# Ras suppressor protein 1 (Rsu1) in Mus musculus (entries 1 to 206 of 412)

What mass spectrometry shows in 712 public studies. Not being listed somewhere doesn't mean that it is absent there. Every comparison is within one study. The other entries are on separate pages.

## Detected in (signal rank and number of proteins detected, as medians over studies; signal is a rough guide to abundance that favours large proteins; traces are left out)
glomeruli  no. 76 of 9700 (1 study)
aortic root  no. 39 of 2400 (1 study)
kidney glomerulus  no. 99 of 8800 (1 study)
mesangial cells  no. 160 of 3500 (1 study)
visceral adipose tissue  no. 310 of 6300 (2 studies, 170 to 440)
thoracic aorta  no. 260 of 4400 (2 studies, 250 to 270)
aorta  no. 210 of 2800 (6 studies, 150 to 230)
superior mesenteric artery  no. 200 of 2400 (1 study)
large intestine  no. 350 of 7300 (1 study)
lung  no. 290 of 5000 (22 studies, middle half 200 to 570)
stomach  no. 390 of 7700 (3 studies, 330 to 470)
mast cells  no. 370 of 6600 (1 study)
middle cerebral artery  no. 160 of 1100 (1 study)
subcutaneous adipose tissue  no. 420 of 6200 (2 studies, 180 to 650)
cortical astrocytes  no. 340 of 3900 (2 studies, 300 to 380)
aortic arch  no. 230 of 1700 (3 studies, 180 to 290)
gonadal white adipocytes  no. 510 of 7600 (1 study)
blood myeloid cells  no. 460 of 6000 (1 study)
brain endothelial cells  no. 330 of 3100 (7 studies, 290 to 530)
small mesenteric artery  no. 200 of 1100 (1 study)
cancer-associated fibroblasts  no. 450 of 5500 (1 study)
gonadal adipose tissue  no. 480 of 6400 (1 study)
epididymal white adipose tissue  no. 420 of 4800 (5 studies, 340 to 740)
Hoxb8 progenitor cells  no. 450 of 4800 (1 study)
muscle stem cells  no. 500 of 5900 (2 studies, 380 to 630)
lung neutrophils  no. 420 of 4000 (2 studies, 300 to 540)
forepaw  no. 400 of 3500 (1 study)
C2C12 myotubes  no. 420 of 3800 (3 studies, 320 to 1500)
bEnd.3 cells  no. 500 of 5300 (2 studies, 400 to 590)
bone marrow  no. 540 of 6200 (3 studies, 370 to 650)
C2C12 cells  no. 580 of 7200 (1 study)
glomerulus  no. 440 of 4200 (5 studies, 180 to 1300)
adipose tissue  no. 570 of 6500 (1 study)
sciatic nerve  no. 570 of 6400 (5 studies, 350 to 660)
B16-F10 cells  no. 630 of 7400 (1 study)
glomerular endothelial cells  no. 480 of 4000 (1 study)
macrophages  no. 560 of 5500 (2 studies, 450 to 670)
lung fibroblasts  no. 640 of 7100 (1 study)
calvarial osteoblasts  no. 530 of 4800 (1 study)
tenocytes  no. 610 of 6200 (1 study)
subcutaneous white adipose tissue  no. 620 of 6100 (3 studies, 480 to 760)
liver sinusoidal endothelial cells  no. 640 of 6500 (1 study)
liver endothelial cells  no. 520 of 4100 (1 study)
small intestine  no. 630 of 6000 (2 studies, 400 to 860)
Hoxb8-derived neutrophils  no. 510 of 3900 (1 study)
skeletal muscle endothelial cells  no. 230 of 810 (1 study)
bone marrow inflammatory monocytes  no. 670 of 6700 (1 study)
AML cells  no. 630 of 5600 (1 study)
cultured microglia  no. 720 of 7000 (1 study)
cardiac outflow tract  no. 690 of 6200 (1 study)
tendon  no. 530 of 3600 (1 study)
ovary  no. 740 of 6900 (2 studies, 490 to 990)
microglia  no. 690 of 6000 (9 studies, middle half 460 to 920)
spleen  no. 710 of 6300 (12 studies, middle half 460 to 810)
forearm bone  no. 710 of 6400 (1 study)
cecum  no. 580 of 4200 (1 study)
hematopoietic progenitor cells  no. 750 of 6600 (1 study)
seminal vesicle  no. 220 of 560 (1 study)
intestine  no. 820 of 7600 (3 studies, 780 to 1600)
embryo head  no. 820 of 7400 (1 study)
forebrain  no. 840 of 7600 (1 study)
pericytes  no. 710 of 5000 (1 study)
muscle  no. 600 of 3500 (2 studies, 460 to 730)
colon  no. 590 of 3300 (12 studies, middle half 430 to 660)
heart endothelial cells  no. 300 of 820 (1 study)
preosteoclasts  no. 780 of 5600 (1 study)
Hoxb8-FL cells  no. 530 of 2600 (1 study)
sublingual gland  no. 660 of 3900 (1 study)
carotid artery  no. 180 of 300 (1 study)
circle of Willis  no. 670 of 4000 (1 study)
hepatoma cells  no. 980 of 8600 (1 study)
C2C12 myoblasts  no. 440 of 1700 (1 study)
extensor digitorum longus muscle  no. 620 of 3400 (2 studies, 600 to 640)
bone marrow neutrophils  no. 650 of 3700 (4 studies, 520 to 760)
γδT17 cells  no. 840 of 6100 (1 study)
peritoneal macrophages  no. 890 of 6800 (1 study)
right atrium  no. 800 of 5500 (2 studies, 720 to 890)
muscle-tendon junction  no. 630 of 3400 (1 study)
preCFU-E bone marrow progenitors  no. 720 of 4400 (1 study)
pluripotent stem cells  no. 930 of 7000 (1 study)
leukemia stem cells  no. 860 of 6100 (2 studies, 550 to 1200)
preMegE bone marrow progenitors  no. 750 of 4200 (1 study)
back skin  no. 720 of 3600 (1 study)
BV-2 cells  no. 940 of 6000 (5 studies, 890 to 2000)
CLU177 cells  no. 770 of 4100 (1 study)
Ba/F3 cells  no. 850 of 4900 (3 studies, 300 to 1100)
flexor digitorum brevis muscle  no. 500 of 1700 (1 study)
dorsal root ganglion  no. 1100 of 7900 (3 studies, 980 to 1200)
granulosa cells  no. 690 of 3200 (1 study)
diaphragm  no. 970 of 6100 (1 study)
colon epithelium (Mus musculus with Citrobacter rodentium)  no. 1000 of 6300 (1 study)
femur  no. 770 of 3700 (2 studies, 560 to 980)
pelvis  no. 990 of 6100 (1 study)
blood basophils  no. 770 of 3700 (1 study)
CD4+ T cells  no. 1000 of 6600 (8 studies, middle half 930 to 1200)
BMA3.1A7 cells  no. 950 of 5500 (1 study)
kidney  no. 890 of 4800 (26 studies, middle half 760 to 1100)
skin fibroblasts  no. 940 of 5400 (1 study)
cortical cultures  no. 840 of 4200 (1 study)
spinal cord stem cell cultures  no. 900 of 4900 (1 study)
iKras PDAC cells  no. 920 of 5100 (1 study)
skeletal muscle  no. 740 of 3300 (15 studies, middle half 710 to 920)
soleus muscle  no. 840 of 4200 (7 studies, 660 to 1300)
heart  no. 760 of 3400 (35 studies, middle half 610 to 940)
heart infarct border zone  no. 700 of 2900 (1 study)
Hoxb8-derived macrophages  no. 850 of 4300 (1 study)
submandibular gland  no. 810 of 3900 (1 study)
primary neurons  no. 1300 of 9200 (1 study)
brown adipose tissue  no. 820 of 3800 (12 studies, middle half 680 to 900)
right ventricle  no. 920 of 4800 (4 studies, 530 to 1100)
bone marrow monocytes  no. 860 of 4100 (1 study)
small cell lung cancer cells  no. 1000 of 5700 (1 study)
lung tumor  no. 950 of 5000 (2 studies, 720 to 1200)
left atrium  no. 990 of 5300 (2 studies, 880 to 1100)
embryonic fibroblasts  no. 950 of 4800 (26 studies, middle half 660 to 1300)
left ventricle  no. 940 of 4700 (6 studies, 540 to 1200)
splenic red pulp macrophages  no. 1100 of 6400 (1 study)
fibroblasts  no. 1100 of 6400 (2 studies, 900 to 1300)
jejunum  no. 1000 of 5400 (3 studies, 700 to 2900)
cardiac endothelial cells  no. 650 of 2100 (1 study)
kidney (Mus musculus with Mouse kidney parvovirus)  no. 640 of 2100 (1 study)
mammary tumor cells  no. 750 of 2800 (2 studies, 390 to 1100)
bone marrow-derived macrophages  no. 880 of 3600 (13 studies, middle half 630 to 960)
blood progenitor cells  no. 1300 of 8300 (1 study)
bone marrow-derived dendritic cells (Mus musculus with Murine coronavirus)  no. 750 of 2600 (1 study)
blood plasma  no. 480 of 1100 (3 studies, 460 to 1200)
GT1-7 cells  no. 910 of 3700 (1 study)
cochlea  no. 530 of 1300 (1 study)
heart left ventricle  no. 750 of 2500 (6 studies, 510 to 2600)
lymph node fibroblastic reticular cells  no. 780 of 2800 (1 study)
cytotoxic T cells  no. 1200 of 6600 (5 studies, 1000 to 1300)
hematopoietic stem cells  no. 1100 of 5100 (2 studies, 960 to 1200)
RAW264.7 cells  no. 1100 of 4900 (5 studies, 700 to 2000)
calvaria  no. 1000 of 4600 (1 study)
thymus  no. 1400 of 7800 (3 studies, 950 to 2300)
cortical thymic epithelial cells  no. 840 of 2900 (1 study)
immortalized macrophages  no. 1100 of 4900 (1 study)
monocytic MDSCs  no. 680 of 1900 (1 study)
prostate  no. 880 of 3100 (2 studies, 690 to 1100)
gastrocnemius muscle  no. 890 of 3100 (6 studies, 400 to 1000)
cortical cultures (Mus musculus with Human alphaherpesvirus 1)  no. 1000 of 4100 (1 study)
gastric epithelial cells  no. 1100 of 4400 (1 study)
pancreas  no. 1400 of 7000 (3 studies, 1300 to 1900)
MEF cells  no. 1200 of 5100 (1 study)
hippocampal neurons  no. 1400 of 7300 (2 studies, 990 to 1800)
paw skin  no. 1400 of 6900 (2 studies, 1200 to 1600)
NIH-3T3 cells  no. 1100 of 4300 (9 studies, middle half 840 to 1500)
astrocytes  no. 1400 of 6800 (2 studies)
lung endothelial cells  no. 510 of 900 (1 study)
LM3 cells  no. 1300 of 5800 (1 study)
cecal submucosal edema  no. 790 of 2100 (1 study)
immortalized bone marrow-derived macrophages  no. 1200 of 5100 (3 studies, 960 to 1300)
RAW264.7 cells (Mus musculus with Streptococcus suis)  no. 930 of 2800 (1 study)
J774A.1 cells  no. 1400 of 5900 (1 study)
alveolar macrophages  no. 1100 of 4000 (1 study)
cortex  no. 1500 of 6700 (1 study)
skin  no. 920 of 2600 (4 studies, 910 to 1300)
renal proximal tubule cells  no. 820 of 2000 (1 study)
Neuro-2a cells  no. 1300 of 5200 (4 studies, 780 to 2000)
quadriceps muscle  no. 1000 of 3100 (3 studies, 910 to 1300)
bone marrow-derived macrophages (Mus musculus with Mycobacterium avium)  no. 840 of 2100 (1 study)
lens fiber cells  no. 880 of 2300 (1 study)
distal colon  no. 1400 of 6000 (1 study)
rectus femoris muscle  no. 960 of 2700 (1 study)
N9 microglia  no. 1500 of 6300 (1 study)
neuroblastoma tumor  no. 1700 of 8200 (2 studies, 1300 to 2100)
MPC3 cells  no. 940 of 2500 (1 study)
marginal zone B cells  no. 1300 of 4900 (1 study)
ear dermis  no. 830 of 2000 (1 study)
IMG microglial cells  no. 1700 of 7700 (2 studies, 1300 to 2000)
splenic marginal zone B cells  no. 1300 of 4900 (1 study)
MutuDC cells  no. 1500 of 6400 (1 study)
cardiomyocytes  no. 810 of 1800 (3 studies, 680 to 900)
CT26 cells  no. 870 of 2100 (1 study)
kidney tubules  no. 1500 of 6100 (2 studies)
back skin dermis  no. 850 of 1900 (1 study)
nucleus accumbens  no. 1400 of 5400 (1 study)
colon epithelial cells  no. 1300 of 4700 (5 studies, 1100 to 2300)
primary myoblasts  no. 1400 of 5000 (2 studies, 750 to 2100)
cortico-hippocampal neurons  no. 1200 of 3800 (1 study)
neural progenitor cells  no. 1400 of 4600 (2 studies, 1100 to 1700)
3T3-L1 adipocytes  no. 1100 of 3000 (1 study)
bone marrow-derived dendritic cells  no. 1100 of 2900 (2 studies, 780 to 1400)
reticulocytes  no. 910 of 2000 (1 study)
peritoneal mast cells  no. 1400 of 4700 (1 study)
MH22a cells  no. 1600 of 6300 (1 study)
spinal cord neural stem cells  no. 1500 of 5400 (1 study)
ML-1 cells  no. 1700 of 7000 (1 study)
proximal colon  no. 1600 of 5900 (1 study)
abscess interface (Mus musculus with Staphylococcus aureus)  no. 970 of 2200 (1 study)
ileum (Mus musculus with Schistosoma mansoni)  no. 680 of 1100 (1 study)
CD8+ T cells  no. 1700 of 6700 (12 studies, middle half 1200 to 2100)
triceps brachii muscle  no. 940 of 2000 (1 study)
retinal progenitor cells  no. 1400 of 4700 (1 study)
mini-oocytes  no. 1600 of 6000 (1 study)
lens  no. 1200 of 3100 (2 studies, 1000 to 1300)
liver  no. 1500 of 4800 (81 studies, middle half 1300 to 1800)
peritoneal exudate cells  no. 1500 of 4700 (1 study)
neocortex  no. 1600 of 5100 (1 study)
cerebral microvessels  no. 1000 of 2300 (1 study)
somites  no. 1900 of 7500 (1 study)
Pfa1 embryonic fibroblasts  no. 960 of 1900 (1 study)
cerebrospinal fluid  no. 1200 of 2800 (1 study)
Hepa 1-6 cells  no. 1700 of 6100 (2 studies, 1100 to 2400)
reprogrammed hepatocytes  no. 1400 of 3800 (1 study)
trachea  no. 810 of 1300 (1 study)